Pax Paxillin, Drosophila melanogaster

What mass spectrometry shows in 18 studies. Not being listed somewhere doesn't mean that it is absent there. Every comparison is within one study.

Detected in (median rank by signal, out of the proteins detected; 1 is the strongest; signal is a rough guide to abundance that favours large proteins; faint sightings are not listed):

head | #1000 of 5300 (3 studies, 710 to 2000)
S2R+ cells | #930 of 4200 (1 study)
female reproductive tract | #600 of 1700 (1 study)
prepupa | #1300 of 6900 (1 study)
larva | #1200 of 5100 (2 studies, 710 to 1700)
flight muscle | #860 of 2200 (1 study)
whole body | #1100 of 3100 (3 studies, 640 to 1100)
S2 cells | #910 of 1400 (1 study)
S2 cells (Drosophila melanogaster with Cricket paralysis virus) | #910 of 1400 (1 study)
testis | #1900 of 5700 (1 study)
midgut | #1500 of 2400 (1 study)

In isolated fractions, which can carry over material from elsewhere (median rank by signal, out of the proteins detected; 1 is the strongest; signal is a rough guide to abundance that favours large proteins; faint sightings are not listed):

L2-4 cells, cytoplasm | #560 of 3300 (1 study)
L2-4 cells, membranes | #890 of 3900 (1 study)

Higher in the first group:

P. entomophila infection (16 h) vs uninfected [dissected guts of adult male Drosophila melanogaster]: 1.7× (n=5)

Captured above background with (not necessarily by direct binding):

cytosolic V5-TurboID vs lacZ without TurboID [NeutrAvidin pull-downs of biotinylated proteins from fat body of Drosophila melanogaster larvae 6 h after wing imaginal disc ablation]: quantified only in cytosolic V5-TurboID (n=3)
cytosolic V5-TurboID vs lacZ without TurboID [NeutrAvidin pull-downs of biotinylated proteins from fat body of Drosophila melanogaster larvae 0 h after wing imaginal disc ablation]: 28× (n=3)
cytosolic V5-TurboID vs lacZ without TurboID [NeutrAvidin pull-downs of biotinylated proteins from fat body of non-ablated Drosophila melanogaster larvae, sampled at the 0 h time point]: quantified only in cytosolic V5-TurboID (n=3)
UV crosslinked vs non-crosslinked [oligo-dT polyA+ RNA pull-downs from Drosophila S2 cells]: quantified only in UV (n=3)
dSTING-MiniTurbo pull-down vs EGFP control [streptavidin pull-downs of biotinylated proteins from Drosophila S2 cells]: 3.5× (n=6)